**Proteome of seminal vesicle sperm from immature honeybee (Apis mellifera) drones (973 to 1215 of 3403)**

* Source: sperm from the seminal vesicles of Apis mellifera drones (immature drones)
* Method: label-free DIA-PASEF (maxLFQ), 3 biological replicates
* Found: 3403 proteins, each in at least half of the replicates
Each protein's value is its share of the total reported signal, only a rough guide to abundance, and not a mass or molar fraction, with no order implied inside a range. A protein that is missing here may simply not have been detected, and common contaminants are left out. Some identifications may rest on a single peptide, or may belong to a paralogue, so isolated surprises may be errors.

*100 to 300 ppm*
id	name
100576296	Xaa-Pro aminopeptidase 3
100576467	14 kDa phosphohistidine phosphatase
100578006	inorganic diphosphatase
100578560	28S ribosomal protein S18c, mitochondrial
102653947	Golgin subfamily A member 6-like protein 22
102654268	Uncharacterized protein LOC102654268
102656107	Immunoglobulin-binding protein 1
107965102	Late cornified envelope-like proline-rich protein 1
406119	L-gulonate 3-dehydrogenase
408368	Adenosylhomocysteinase
408413	26S proteasome non-ATPase regulatory subunit 7
408520	Upstream activation factor subunit spp27
408672	Programmed cell death protein 6 isoform X3
408851	Cysteine proteinase CG12163 isoform X2
409066	pyridoxal 5'-phosphate synthase
409130	Iron-sulfur cluster assembly enzyme ISCU
409258	Eukaryotic translation initiation factor 3 subunit I
409264	ATPase ASNA1 homolog
409279	Cullin-4A
409430	Serine/threonine-protein phosphatase
409475	26S proteasome non-ATPase regulatory subunit 2
409479	Large ribosomal subunit protein eL6
409529	Ras-like protein 2 isoform X1
409643	Failed axon connections isoform X1
409773	S-(hydroxymethyl)glutathione dehydrogenase
409832	60S ribosomal protein L18a
409866	RNA helicase
410129	non-specific serine/threonine protein kinase
410130	PRA1 family protein
410368	Cadherin-23
410539	Protein 5NUC
410702	Endoplasmic reticulum junction formation protein lunapark
410741	Proton-coupled amino acid transporter-like protein pathetic isoform X2
410915	Aquaporin AQPAn.G isoform X3
411538	Pre-mRNA-splicing factor RBM22
411799	Polypeptide N-acetylgalactosaminyltransferase
411833	La protein homolog
411863	Dehydrogenase/reductase SDR family member 7
412232	Dipeptidyl peptidase 3
412349	ER membrane protein complex subunit 4
412670	phosphoserine transaminase
412806	Vesicle transport protein GOT1B
413137	Ribosomal protein L15
413168	Retinol dehydrogenase 14
413450	Sorting and assembly machinery component 50 homolog
413613	Endoplasmic reticulum transmembrane protein
413705	Acidic mammalian chitinase isoform X1
550804	transketolase
551275	T-complex protein 1 subunit delta
551418	Large ribosomal subunit protein uL13
551550	Probable 26S proteasome non-ATPase regulatory subunit 3
551644	40S ribosomal protein S15
551771	Methionine aminopeptidase 2
552115	peptidylprolyl isomerase
552241	Large ribosomal subunit protein uL18
552295	Translocon-associated protein subunit gamma
552346	Coatomer subunit delta
552448	ADP-ribosylation factor-like protein 8B-A
552486	F-actin-capping protein subunit alpha
552511	GTP:AMP phosphotransferase, mitochondrial
552534	Uncharacterized protein LOC552534
552579	Proteasome subunit beta
552656	Large ribosomal subunit protein mL45
552756	Cathepsin L1
552816	Vesicular integral-membrane protein VIP36 isoform X2
724191	60S ribosomal protein L35
724264	NADH dehydrogenase [ubiquinone] 1 alpha subcomplex subunit 7
724790	39S ribosomal protein L41, mitochondrial
724901	Bleomycin hydrolase
724996	UPF0587 protein C1orf123 homolog
725059	Protein kish
725645	Uncharacterized protein LOC725645 isoform X2
726056	60S ribosomal protein L21
726081	Mitochondrial import receptor subunit TOM70
726085	Probable prefoldin subunit 2
726436	proline--tRNA ligase
A0A7M6UD13	COX assembly mitochondrial protein
A0A7M6UFV3	Uncharacterized protein LOC100302106
A0A7M7FZ29	STAM-binding protein isoform X1
A0A7M7GAA5	FUN14 domain-containing protein 1 isoform X1
A0A7M7GBH7	Mitochondrial import inner membrane translocase subunit
A0A7M7GIX8	Plasmolipin
A0A7M7GJG7	Ribose-phosphate pyrophosphokinase 2
A0A7M7GJH0	Protein patched isoform X2
A0A7M7GJU5	C-terminal-binding protein isoform X6
A0A7M7GLS0	Fasciclin-2 isoform X7
A0A7M7GMC3	Coatomer subunit gamma
A0A7M7GMW9	Zinc finger RNA-binding protein isoform X1
A0A7M7GNK6	Large ribosomal subunit protein eL33
A0A7M7GPH2	Heterogeneous nuclear ribonucleoprotein A1, A2/B1 homolog isoform X1
A0A7M7GR44	Transmembrane protein 268 isoform X3
A0A7M7GRN5	Congested-like trachea protein isoform X2
A0A7M7GS11	sphinganine-1-phosphate aldolase
A0A7M7GTT6	Alpha-tocopherol transfer protein isoform X1
A0A7M7GUD9	Dynamin-like 120 kDa protein, mitochondrial
A0A7M7GUF7	RNA-binding protein cabeza isoform X3
A0A7M7GVZ7	Polyadenylate-binding protein 2-B
A0A7M7GX08	Flotillin-2 isoform X1
A0A7M7GY45	Decorin isoform X2
A0A7M7GYN2	GTP-binding nuclear protein
A0A7M7GZQ6	ATP-binding cassette sub-family G member 4 isoform X1
A0A7M7H0E8	Paramyosin
A0A7M7H1Q5	Leucine-rich repeat protein soc-2 homolog
A0A7M7H7B8	26S proteasome regulatory subunit 7
A0A7M7IEB6	Epidermal growth factor receptor kinase substrate 8-like protein 1 isoform X1
A0A7M7IGI7	Uncharacterized protein LOC726210 isoform X2
A0A7M7IKB2	Ras-like protein 1
A0A7M7ING8	Novel acetylcholine receptor chaperone
A0A7M7IQX3	Cilia- and flagella-associated protein 70 isoform X2
A0A7M7LQ78	Carboxypeptidase Q
A0A7M7M0W9	Protein transport protein Sec61 subunit gamma
A0A7M7M136	RING-type E3 ubiquitin transferase
A0A7M7MPS7	Amyloid-beta-like protein
A0A7M7R3G4	Dolichyl-diphosphooligosaccharide--protein glycosyltransferase subunit STT3A
A0A7M7R4S4	Haloacid dehalogenase-like hydrolase domain-containing protein 2
A0A7M7RA61	Short-chain specific acyl-CoA dehydrogenase, mitochondrial
A0A7M7TF59	Tubulin beta chain
Camkii	calcium/calmodulin-dependent protein kinase
DHPR	Dihydropteridine reductase
Eif3h	Eukaryotic translation initiation factor 3 subunit H
Eif4g	Eukaryotic translation initiation factor 4 gamma
Hex70a	Hexamerin 70a
LOC100576085	Ras-related protein Rab-8A isoform X2
LOC100576402	Serine/threonine-protein kinase ATR
LOC100577425	Uncharacterized protein LOC100577425
LOC100578035	sphingolipid 4-desaturase
LOC100578157	Guanine nucleotide-binding protein subunit beta-like protein
LOC100578668	Histone H3.v1 isoform X1
LOC100578975	Dynein regulatory complex subunit 3
LOC100578990	Dynein intermediate chain 3, ciliary isoform X5
LOC100579018	Venom allergen 3
LOC102654641	Uncharacterized protein LOC102654641
LOC102655189	Sperm flagellar protein 1-like
LOC102655249	Uncharacterized protein LOC102655249
LOC102655538	Peptidyl-prolyl cis-trans isomerase C
LOC102655798	Isoaspartyl peptidase/L-asparaginase
LOC102656465	Guanine nucleotide-binding protein G(O) subunit alpha
LOC102656577	Cilia- and flagella-associated protein 157
LOC107965055	Vicilin-like seed storage protein At2g18540
LOC107965233	Uncharacterized protein LOC107965233 isoform X5
LOC113218582	28S ribosomal protein S9, mitochondrial-like
LOC113218937	Uncharacterized protein LOC113218937
LOC113219006	Transmembrane protease serine 9-like
LOC408288	Isovaleryl-CoA dehydrogenase, mitochondrial
LOC408429	Tensin-3 isoform X1
LOC408551	Collagen alpha-5(IV) chain
LOC408623	Endophilin-A
LOC408677	Titin isoform X1
LOC408685	Uncharacterized protein KIAA1211 homolog isoform X32
LOC408686	Sequestosome-1
LOC408779	Microtubule-actin cross-linking factor 1 isoform X28
LOC408871	Sorbitol dehydrogenase
LOC408906	Multiple C2 and transmembrane domain-containing protein isoform X2
LOC408952	Oxysterol-binding protein 1 isoform X3
LOC408959	Protein unc-13 homolog 4B isoform X3
LOC409068	Annexin
LOC409168	26S proteasome non-ATPase regulatory subunit 13
LOC409228	Scavenger receptor class B member 1
LOC409281	Protein sel-1 homolog 1
LOC409285	Myosin heavy chain 95F isoform X2
LOC409495	Lysosome-associated membrane glycoprotein 1
LOC409619	Aminopeptidase-2
LOC409766	Ubiquitin-like modifier-activating enzyme 5
LOC409784	Uncharacterized protein LOC409784 isoform X4
LOC409814	Beta-glucuronidase
LOC409831	proteasome endopeptidase complex
LOC409926	39S ribosomal protein L12, mitochondrial
LOC409956	Uncharacterized protein LOC409956
LOC410204	Titin isoform X2
LOC410272	Cationic amino acid transporter 2 isoform X2
LOC410447	Importin subunit beta-1 isoform X1
LOC410585	DE-cadherin isoform X2
LOC410775	Laminin subunit alpha-1 isoform X1
LOC411154	Eukaryotic translation initiation factor 4 gamma 2
LOC411171	STI1 domain-containing protein
LOC411266	Nicalin
LOC411301	Dynein heavy chain 10, axonemal
LOC411348	Thyroid receptor-interacting protein 11 isoform X3
LOC411486	Uncharacterized protein LOC411486
LOC411570	TPPP family protein CG45057
LOC412103	Transport and Golgi organization protein 1 isoform X4
LOC412193	Coiled-coil domain-containing protein 39
LOC412217	Multidrug resistance-associated protein 1
LOC412503	Mitochondrial dicarboxylate carrier isoform X2
LOC412513	Uncharacterized protein LOC412513
LOC412563	Dihydroxyacetone phosphate acyltransferase
LOC412611	Prenylcysteine oxidase 1
LOC412924	Protein ROP isoform X1
LOC413043	UDP-glucuronosyltransferase 1-3
LOC413132	Uncharacterized protein LOC413132
LOC413753	Uncharacterized protein LOC413753 isoform X5
LOC413867	Transaldolase
LOC414011	Mitochondrial glutamate carrier 1 isoform X1
LOC550701	peptidylprolyl isomerase
LOC550745	NEDD8-activating enzyme E1 regulatory subunit isoform X3
LOC550818	Guanine nucleotide-binding protein alpha-q
LOC550948	Tafazzin family protein
LOC551122	Coiled-coil domain-containing protein 42 like-2 isoform X1
LOC551258	Serine/threonine-protein phosphatase 2A 56 kDa regulatory subunit epsilon isoform
LOC551295	T-complex protein 1 subunit zeta
LOC551373	Ectonucleoside triphosphate diphosphohydrolase 5 isoform X1
LOC551379	folate gamma-glutamyl hydrolase
LOC551401	10-formyltetrahydrofolate dehydrogenase
LOC551449	Tyrosine-protein phosphatase non-receptor type 23 isoform X1
LOC551552	Xaa-Pro dipeptidase
LOC551760	omega-amidase
LOC551844	Stromal cell-derived factor 2-like protein 1
LOC551860	Poly [ADP-ribose] polymerase
LOC552024	Uncharacterized protein LOC552024
LOC552106	Uncharacterized protein LOC552106
LOC552113	Long-chain-fatty-acid--CoA ligase
LOC552125	Ubiquinone biosynthesis protein
LOC552224	Dynein heavy chain 1, axonemal
LOC552259	Staphylococcal nuclease domain-containing protein
LOC552290	Serine/threonine-protein phosphatase
LOC552358	Low-density lipoprotein receptor-related protein 2 isoform X1
LOC552445	60S ribosomal protein L3
LOC552470	Prostaglandin E synthase 3
LOC552740	S-methyl-5'-thioadenosine phosphorylase
LOC552742	Integrin alpha-PS1 isoform X2
LOC724619	Multiple inositol polyphosphate phosphatase 1
LOC724738	Bis(5'-adenosyl)-triphosphatase enpp4 isoform X2
LOC724995	1-acyl-sn-glycerol-3-phosphate acyltransferase
LOC725057	Coatomer subunit beta
LOC725288	Armadillo repeat-containing protein 3
LOC725329	UPF0489 protein C5orf22 homolog isoform X1
LOC725661	Uncharacterized protein LOC725661
LOC725788	Plexin domain-containing protein 2 isoform X1
LOC725890	Uncharacterized protein LOC725890 isoform X2
LOC726093	Tetratricopeptide repeat protein 14 homolog isoform X2
LOC726272	RANBP2-like and GRIP domain-containing protein 5/6 isoform X2
LOC726349	Actin-binding LIM protein 2 isoform X7
LOC726435	Signal recognition particle subunit SRP72
LOC726444	Ectonucleoside triphosphate diphosphohydrolase 5
LOC726494	hydroxymethylglutaryl-CoA lyase
LOC726501	Uroporphyrinogen decarboxylase
LOC726613	Coiled-coil domain-containing protein 113
LOC726872	LDLR chaperone boca
LOC726905	Cilia- and flagella-associated protein 61-like
LOC726977	Prostaglandin E synthase 2 isoform X1
LOC727210	Single-stranded DNA-binding protein, mitochondrial
LOC727520	thiamine diphosphokinase
ND4	NADH-ubiquinone oxidoreductase chain 4